Rhizobium favelukesii tufB (Elongation factor Tu)

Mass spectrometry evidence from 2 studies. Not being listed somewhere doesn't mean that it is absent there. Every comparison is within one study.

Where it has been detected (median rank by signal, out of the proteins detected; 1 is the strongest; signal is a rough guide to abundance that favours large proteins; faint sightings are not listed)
• cultured cells | rank 2 of 3300 (1 study)

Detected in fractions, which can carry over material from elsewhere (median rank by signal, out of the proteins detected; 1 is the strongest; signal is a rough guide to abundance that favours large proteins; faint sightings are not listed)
• cultured cells, cytosol | rank 2 of 1800 (1 study)
• cultured cells, membranes | rank 5 of 2800 (1 study)
• cultured cells, culture medium | rank 75 of 1000 (1 study)